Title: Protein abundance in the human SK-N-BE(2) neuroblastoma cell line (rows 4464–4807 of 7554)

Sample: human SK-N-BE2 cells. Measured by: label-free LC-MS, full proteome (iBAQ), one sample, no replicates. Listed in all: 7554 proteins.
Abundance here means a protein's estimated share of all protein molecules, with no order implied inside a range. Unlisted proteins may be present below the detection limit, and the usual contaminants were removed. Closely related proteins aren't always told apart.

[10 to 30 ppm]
  AF4/FMR2 family member 1 (AFF1)
  Dolichyl pyrophosphate Glc1Man9GlcNAc2 alpha-1,3-glucosyltransferase (ALG8)
  Anaphase-promoting complex subunit 2 (ANAPC2)
  Ankyrin-2 (ANK2)
  AP-1 complex subunit gamma-like 2 (AP1G2)
  Serine/threonine-protein kinase A-Raf (ARAF)
  Activating transcription factor 7-interacting protein 1 (ATF7IP)
  Flavin reductase (NADPH) (BLVRB)
  Calpain-5 (CAPN5)
  Caskin-2 (CASKIN2)
  Centrosomal protein of 131 kDa (CEP131)
  Ubiquinone biosynthesis O-methyltransferase, mitochondrial (COQ3)
  Transcriptional repressor CTCF (CTCF)
  CWF19-like protein 2 (CWF19L2)
  GTP-binding protein Di-Ras1 (DIRAS1)
  DmX-like protein 2 (DMXL2)
  DnaJ homolog subfamily B member 14 (DNAJB14)
  Transcription factor E2F6 (E2F6)
  Histone-lysine N-methyltransferase EHMT2 (EHMT2)
  Eukaryotic translation initiation factor 4E transporter (EIF4ENIF1)
  Elongin-A (ELOA)
  Uncharacterized protein FAM241A (FAM241A)
  Protein FAM89A (FAM89A)
  Acyl-coenzyme A diphosphatase FITM2 (FITM2)
  Trans-acting T-cell-specific transcription factor GATA-3 (GATA3)
  Glycerol-3-phosphate acyltransferase 4 (GPAT4)
  Translation factor GUF1, mitochondrial (GUF1)
  Very-long-chain (3R)-3-hydroxyacyl-CoA dehydratase 2 (HACD2)
  HAUS augmin-like complex subunit 3 (HAUS3)
  Protein HEXIM1 (HEXIM1)
  Heparan sulfate 2-O-sulfotransferase 1 (HS2ST1)
  Iron-sulfur cluster assembly factor IBA57, mitochondrial (IBA57)
  Interleukin-6 receptor subunit beta (IL6ST)
  U3 small nucleolar ribonucleoprotein protein IMP4 (IMP4)
  Integrin alpha-9 (ITGA9)
  Integrin beta-1-binding protein 1 (ITGB1BP1)
  Junctional adhesion molecule B (JAM2)
  Protein LZIC (LZIC)
  Mitogen-activated protein kinase 12 (MAPK12)
  Mediator of RNA polymerase II transcription subunit 16 (MED16)
  RNA-binding protein MEX3D (MEX3D)
  5-formyltetrahydrofolate cyclo-ligase (MTHFS)
  Protein MTSS 2 (MTSS2)
  Myosin light chain 6B (MYL6B)
  N-acylethanolamine-hydrolyzing acid amidase (NAAA)
  Alpha-N-acetylglucosaminidase (NAGLU)
  Nuclear factor related to kappa-B-binding protein (NFRKB)
  Origin recognition complex subunit 5 (ORC5)
  PAN2-PAN3 deadenylation complex catalytic subunit PAN2 (PAN2)
  Partitioning defective 3 homolog (PARD3)
  Polycomb group RING finger protein 1 (PCGF1)
  Phosphatidylinositol 4-phosphate 3-kinase C2 domain-containing subunit alpha (PIK3C2A)
  DNA polymerase beta (POLB)
  Polymerase delta-interacting protein 2 (POLDIP2)
  Serine/threonine-protein phosphatase 2A 56 kDa regulatory subunit gamma isoform (PPP2R5C)
  Tyrosine-protein phosphatase non-receptor type 2 (PTPN2)
  Rab GTPase-activating protein 1-like (RABGAP1L)
  Ribonuclease P protein subunit p14 (RPP14)
  Regulation of nuclear pre-mRNA domain-containing protein 1A (RPRD1A)
  Selenoprotein S (SELENOS)
  Solute carrier family 7 member 14 (SLC7A14)
  Nonsense-mediated mRNA decay factor SMG7 (SMG7)
  Gamma-synuclein (SNCG)
  Spindlin interactor and repressor of chromatin-binding protein (SPINDOC)
  Sequestosome-1 (SQSTM1)
  Sulfiredoxin-1 (SRXN1)
  Protein SSXT (SS18)
  Beta-galactoside alpha-2,6-sialyltransferase 1 (ST6GAL1)
  Serine/threonine-protein kinase 38 (STK38)
  TATA box-binding protein-associated factor RNA polymerase I subunit C (TAF1C)
  Trans-Golgi network integral membrane protein 2 (TGOLN2)
  Transmembrane protein 120A (TMEM120A)
  Tripartite motif-containing protein 2 (TRIM2)
  Triple functional domain protein (TRIO)
  Thioredoxin domain-containing protein 9 (TXNDC9)
  Tubulinyl-Tyr carboxypeptidase 1 (VASH1)
  VPS35 endosomal protein-sorting factor-like (VPS35L)
  GATOR2 complex protein WDR59 (WDR59)
  Zinc finger CCCH domain-containing protein 8 (ZC3H8)
  Zinc finger MYM-type protein 3 (ZMYM3)
  E3 SUMO-protein ligase ZNF451 (ZNF451)
  Zinc finger protein 618 (ZNF618)
  Zinc finger HIT domain-containing protein 2 (ZNHIT2)

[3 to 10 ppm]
  Phospholipid-transporting ATPase ABCA3 (ABCA3)
  ATP-binding cassette sub-family C member 5 (ABCC5)
  Phosphatidylserine lipase ABHD16A (ABHD16A)
  Acyl-CoA-binding domain-containing protein 7 (ACBD7)
  Peroxisomal acyl-coenzyme A oxidase 1 (ACOX1)
  Actin maturation protease (ACTMAP)
  Disintegrin and metalloproteinase domain-containing protein 9 (ADAM9)
  1-acyl-sn-glycerol-3-phosphate acyltransferase gamma (AGPAT3)
  Cytosolic carboxypeptidase 1 (AGTPBP1)
  A-kinase anchor protein 13 (AKAP13)
  GDP-Man:Man(3)GlcNAc(2)-PP-Dol alpha-1,2-mannosyltransferase (ALG11)
  Alpha-1,3/1,6-mannosyltransferase ALG2 (ALG2)
  Alpha-ketoglutarate-dependent dioxygenase alkB homolog 3 (ALKBH3)
  tRNA (carboxymethyluridine(34)-5-O)-methyltransferase ALKBH8 (ALKBH8)
  E3 ubiquitin-protein ligase AMFR (AMFR)
  Archaemetzincin-2 (AMZ2)
  Ankyrin repeat domain-containing protein 46 (ANKRD46)
  tRNA endonuclease ANKZF1 (ANKZF1)
  Apoptotic protease-activating factor 1 (APAF1)
  Rho GTPase-activating protein 5 (ARHGAP5)
  Rho guanine nucleotide exchange factor 10-like protein (ARHGEF10L)
  Rho guanine nucleotide exchange factor 11 (ARHGEF11)
  AT-rich interactive domain-containing protein 3B (ARID3B)
  ADP-ribosylation factor-like protein 5B (ARL5B)
  Cyclic AMP-dependent transcription factor ATF-7 (ATF7)
  Copper-transporting ATPase 1 (ATP7A)
  BAG family molecular chaperone regulator 5 (BAG5)
  Bcl-2 homologous antagonist/killer (BAK1)
  Breakpoint cluster region protein (BCR)
  Dual E2 ubiquitin-conjugating enzyme/E3 ubiquitin-protein ligase BIRC6 (BIRC6)
  Biorientation of chromosomes in cell division protein 1-like 1 (BOD1L1)
  BRCA1-associated protein (BRAP)
  UPF0688 protein C1orf174 (C1orf174)
  Caspase activity and apoptosis inhibitor 1 (CAAP1)
  Calcium-binding and coiled-coil domain-containing protein 2 (CALCOCO2)
  CaM kinase-like vesicle-associated protein (CAMKV)
  Calpain-7 (CAPN7)
  E3 ubiquitin-protein ligase Hakai (CBLL1)
  Coiled-coil domain-containing protein 9 (CCDC9)
  Coiled-coil domain-containing protein 90B, mitochondrial (CCDC90B)
  G1/S-specific cyclin-D1 (CCND1)
  Vacuolar fusion protein CCZ1 homolog (CCZ1/CCZ1B)
  Cyclin-dependent kinase 13 (CDK13)
  Phosphatidate cytidylyltransferase 2 (CDS2)
  Centromere protein H (CENPH)
  Centromere protein M (CENPM)
  Centromere protein S (CENPS)
  Centrosomal protein of 55 kDa (CEP55)
  Cilia- and flagella-associated protein 97 (CFAP97)
  Chromodomain-helicase-DNA-binding protein 3 (CHD3)
  Choline/ethanolamine kinase (CHKB)
  Carbohydrate sulfotransferase 14 (CHST14)
  Battenin (CLN3)
  2-methoxy-6-polyprenyl-1,4-benzoquinol methylase, mitochondrial (COQ5)
  Heme A synthase COX15 (COX15)
  Cyclic AMP-responsive element-binding protein 1 (CREB1)
  Lambda-crystallin homolog (CRYL1)
  Cystatin-C (CST3)
  RNA polymerase II subunit A C-terminal domain phosphatase (CTDP1)
  Cullin-7 (CUL7)
  CXXC-type zinc finger protein 4 (CXXC4)
  CXXC-type zinc finger protein 5 (CXXC5)
  Disabled homolog 2-interacting protein (DAB2IP)
  DDB1- and CUL4-associated factor 1 (DCAF1)
  DDB1- and CUL4-associated factor 10 (DCAF10)
  Serine/threonine-protein kinase DCLK2 (DCLK2)
  ATP-dependent RNA helicase DDX50 (DDX50)
  DENN domain-containing protein 3 (DENND3)
  Derlin-2 (DERL2)
  Endoribonuclease Dicer (DICER1)
  Disks large-associated protein 5 (DLGAP5)
  DnaJ homolog subfamily B member 5 (DNAJB5)
  DnaJ homolog subfamily C member 21 (DNAJC21)
  Kinetochore-associated protein DSN1 homolog (DSN1)
  Dystonin (DST)
  Segment polarity protein dishevelled homolog DVL-2 (DVL2)
  EGF-like repeat and discoidin I-like domain-containing protein 3 (EDIL3)
  EEF1A lysine methyltransferase 1 (EEF1AKMT1)
  Eukaryotic translation initiation factor 4E type 2 (EIF4E2)
  Eukaryotic translation initiation factor 4 gamma 3 (EIF4G3)
  Elongator complex protein 2 (ELP2)
  Band 4.1-like protein 1 (EPB41L1)
  Epsin-2 (EPN2)
  Protein phosphatase EYA1 (EYA1)
  40-kDa huntingtin-associated protein (F8A1)
  Protein FAM234B (FAM234B)
  Focadhesin (FOCAD)
  Extracellular matrix organizing protein FRAS1 (FRAS1)
  Galactose-1-phosphate uridylyltransferase (GALT)
  Gigaxonin (GAN)
  Gem-associated protein 6 (GEMIN6)
  Glycerol kinase (GK/GK3)
  Glycolipid transfer protein (GLTP)
  Protein GOLM2 (GOLM2)
  G protein-regulated inducer of neurite outgrowth 3 (GPRIN3)
  G protein pathway suppressor 2 (GPS2)
  GSK3B-interacting protein (GSKIP)
  General transcription factor IIH subunit 1 (GTF2H1)
  G2 and S phase-expressed protein 1 (GTSE1)
  Intracellular hyaluronan-binding protein 4 (HABP4)
  Guanosine-3',5'-bis(diphosphate) 3'-pyrophosphohydrolase MESH1 (HDDC3)
  HEAT repeat-containing protein 5B (HEATR5B)
  E3 ubiquitin-protein ligase HECTD3 (HECTD3)
  HIRA-interacting protein 3 (HIRIP3)
  Chromatin-remodeling ATPase INO80 (INO80)
  Integrator complex subunit 8 (INTS8)
  Voltage-gated inwardly rectifying potassium channel KCNH2 (KCNH2)
  Lysine-specific histone demethylase 2 (KDM1B)
  Dyslexia-associated protein KIAA0319-like protein (KIAA0319L)
  Kinesin-like protein KIF13B (KIF13B)
  Kinesin-like protein KIF14 (KIF14)
  Kinesin-like protein KIF26B (KIF26B)
  Krev interaction trapped protein 1 (KRIT1)
  Ligand-dependent nuclear receptor corepressor-like protein (LCORL)
  LIM domain-containing protein 1 (LIMD1)
  Volume-regulated anion channel subunit LRRC8A (LRRC8A)
  Melanoma-associated antigen D1 (MAGED1)
  Membrane-associated guanylate kinase, WW and PDZ domain-containing protein 3 (MAGI3)
  Dual specificity mitogen-activated protein kinase kinase 3 (MAP2K3)
  Methylmalonyl-CoA epimerase, mitochondrial (MCEE)
  Mediator of RNA polymerase II transcription subunit 18 (MED18)
  Mediator of RNA polymerase II transcription subunit 27 (MED27)
  Mediator of RNA polymerase II transcription subunit 31 (MED31)
  Protein-L-histidine N-pros-methyltransferase (METTL9)
  Mitofusin-2 (MFN2)
  Alpha-1,3-mannosyl-glycoprotein 2-beta-N-acetylglucosaminyltransferase (MGAT1)
  Alpha-1,3-mannosyl-glycoprotein 4-beta-N-acetylglucosaminyltransferase B (MGAT4B)
  Ubiquitin carboxyl-terminal hydrolase MINDY-1 (MINDY1)
  Proliferation marker protein Ki-67 (MKI67)
  E3 ubiquitin-protein ligase makorin-2 (MKRN2)
  M-phase phosphoprotein 6 (MPHOSPH6)
  Large ribosomal subunit protein bL32m (MRPL32)
  Myocardin-related transcription factor A (MRTFA)
  NADH-ubiquinone oxidoreductase chain 5 (MT-ND5)
  Microtubule-associated tumor suppressor 1 (MTUS1)
  Unconventional myosin-XVIIIa (MYO18A)
  Unconventional myosin-XIX (MYO19)
  Nuclear receptor coactivator 6 (NCOA6)
  Protein NDRG2 (NDRG2)
  Nuclear envelope integral membrane protein 1 (NEMP1)
  NF-kappa-B inhibitor alpha (NFKBIA)
  Nuclear transcription factor Y subunit beta (NFYB)
  Homeobox protein Nkx-3.1 (NKX3-1)
  NmrA-like family domain-containing protein 1 (NMRAL1)
  BOS complex subunit NOMO1 (NOMO1)
  Ribosome biogenesis protein NOP53 (NOP53)
  Histone-lysine N-methyltransferase NSD3 (NSD3)
  Cytosolic 5'-nucleotidase 3A (NT5C3A)
  Protein N-terminal glutamine amidohydrolase (NTAQ1)
  Diphosphoinositol polyphosphate phosphohydrolase 2 (NUDT4)
  Optic atrophy 3 protein (OPA3)
  Optineurin (OPTN)
  Oxysterol-binding protein-related protein 1 (OSBPL1A)
  4'-phosphopantetheine phosphatase (PANK4)
  Protein mono-ADP-ribosyltransferase PARP9 (PARP9)
  Beta-parvin (PARVB)
  Protocadherin beta-16 (PCDHB16)
  Peroxisomal membrane protein PEX13 (PEX13)
  6-phosphofructo-2-kinase/fructose-2,6-bisphosphatase 3 (PFKFB3)
  GPI inositol-deacylase (PGAP1)
  PHD finger protein 3 (PHF3)
  Histone lysine demethylase PHF8 (PHF8)
  GPI-anchor transamidase component PIGU (PIGU)
  Phosphoinositide-3-kinase-interacting protein 1 (PIK3IP1)
  Phosphatidylinositol 3-kinase regulatory subunit beta (PIK3R2)
  Pleckstrin homology domain-containing family A member 5 (PLEKHA5)
  Pleckstrin homology domain-containing family O member 1 (PLEKHO1)
  Serine/threonine-protein kinase PLK1 (PLK1)
  DNA polymerase epsilon subunit 2 (POLE2)
  DNA-directed RNA polymerase III subunit RPC4 (POLR3D)
  Serine/threonine-protein phosphatase 4 regulatory subunit 1 (PPP4R1)
  Protein arginine N-methyltransferase 6 (PRMT6)
  Protein arginine N-methyltransferase 7 (PRMT7)
  Polypyrimidine tract-binding protein 3 (PTBP3)
  Prostaglandin reductase 2 (PTGR2)
  Prostaglandin reductase 3 (PTGR3)
  Receptor-type tyrosine-protein phosphatase F (PTPRF)
  tRNA pseudouridine(38/39) synthase (PUS3)
  Helicase ARIP4 (RAD54L2)
  Ral GTPase-activating protein subunit beta (RALGAPB)
  RCC1-like G exchanging factor-like protein (RCC1L)
  Ral guanine nucleotide dissociation stimulator-like 2 (RGL2)
  Rapamycin-insensitive companion of mTOR (RICTOR)
  Regulating synaptic membrane exocytosis protein 3 (RIMS3)
  E3 ubiquitin-protein ligase RNF115 (RNF115)
  E3 ubiquitin-protein ligase RNF213 (RNF213)
  RPA-interacting protein (RPAIN)
  RNA polymerase II-associated protein 1 (RPAP1)
  RNA polymerase I-specific transcription initiation factor RRN3 (RRN3/RRN3P2)
  Radical S-adenosyl methionine domain-containing protein 1, mitochondrial (RSAD1)
  Retrotransposon Gag-like protein 8C (RTL8C/RTL8A/RTL8B)
  RWD domain-containing protein 4 (RWDD4)
  Sacsin (SACS)
  Sarcosine dehydrogenase, mitochondrial (SARDH)
  Myotubularin-related protein 5 (SBF1)
  Secretory carrier-associated membrane protein 5 (SCAMP5)
  Sec1 family domain-containing protein 2 (SCFD2)
  Secernin-2 (SCRN2)
  O-phosphoseryl-tRNA(Sec) selenium transferase (SEPSECS)
  Histone-lysine N-methyltransferase SETD7 (SETD7)
  Sideroflexin-2 (SFXN2)
  Sideroflexin-4 (SFXN4)
  SH3 domain-binding protein 1 (SH3BP1)
  Tyrosine-protein phosphatase non-receptor type substrate 1 (SIRPA/SIRPB1)
  Histone RNA hairpin-binding protein (SLBP)
  Solute carrier family 52, riboflavin transporter, member 2 (SLC52A2)
  Mothers against decapentaplegic homolog 9 (SMAD9)
  SWI/SNF-related matrix-associated actin-dependent regulator of chromatin subfamily A member 1 (SMARCA1)
  Sorting nexin-7 (SNX7)
  28S rRNA (uridine-N(3))-methyltransferase (SPOUT1)
  Serum response factor-binding protein 1 (SRFBP1)
  StAR-related lipid transfer protein 7, mitochondrial (STARD7)
  Syntaxin-binding protein 2 (STXBP2)
  Small VCP/p97-interacting protein (SVIP)
  Transcription initiation factor TFIID subunit 3 (TAF3)
  TAF6-like RNA polymerase II p300/CBP-associated factor-associated factor 65 kDa subunit 6L (TAF6L)
  Ribosome quality control complex subunit TCF25 (TCF25)
  Tyrosyl-DNA phosphodiesterase 1 (TDP1)
  Peroxynitrite isomerase THAP4 (THAP4)
  Protein timeless homolog (TIMELESS)
  Tight junction protein 2 (TJP2)
  Transmembrane emp24 domain-containing protein 3 (TMED3)
  Transmembrane protein 209 (TMEM209)
  TRAF2 and NCK-interacting protein kinase (TNIK)
  DNA topoisomerase 3-beta-1 (TOP3B)
  Apoptosis-stimulating of p53 protein 2 (TP53BP2)
  Thiopurine S-methyltransferase (TPMT)
  Tripeptidyl-peptidase 1 (TPP1)
  TNF receptor-associated factor 6 (TRAF6)
  E3 ubiquitin-protein ligase TRIM56 (TRIM56)
  Thyroid receptor-interacting protein 11 (TRIP11)
  E3 ubiquitin-protein ligase TRIP12 (TRIP12)
  Tetraspanin-15 (TSPAN15)
  Tetratricopeptide repeat protein 19, mitochondrial (TTC19)
  Tetratricopeptide repeat protein 8 (TTC8)
  Thioredoxin-interacting protein (TXNIP)
  Ubiquitin-like protein 7 (UBL7)
  Ubinuclein-2 (UBN2)
  Netrin receptor UNC5C (UNC5C)
  Upstream stimulatory factor 1 (USF1)
  Ubiquitin carboxyl-terminal hydrolase 38 (USP38)
  Deubiquitinating protein VCPIP1 (VCPIP1)
  Vezatin (VEZT)
  Intermembrane lipid transfer protein VPS13A (VPS13A)
  Vacuolar protein sorting-associated protein 26C (VPS26C)
  Vacuolar protein sorting-associated protein 8 homolog (VPS8)
  WD repeat and coiled-coil-containing protein (WDCP)
  WD repeat domain phosphoinositide-interacting protein 3 (WDR45B)
  WD repeat-containing protein 47 (WDR47)
  WD repeat-containing protein 55 (WDR55)
  WD repeat-containing protein 75 (WDR75)
  WD repeat-containing protein 89 (WDR89)
  WD repeat-containing protein 91 (WDR91)
  Palmitoyltransferase ZDHHC17 (ZDHHC17)
  Abscission/NoCut checkpoint regulator (ZFYVE19)
  Zinc finger protein 239 (ZNF239)
  DBIRD complex subunit ZNF326 (ZNF326)
  Zinc finger protein 511 (ZNF511)
  Zinc finger protein 516 (ZNF516)
  Zinc finger protein 830 (ZNF830)
  Protein zyg-11 homolog B (ZYG11B)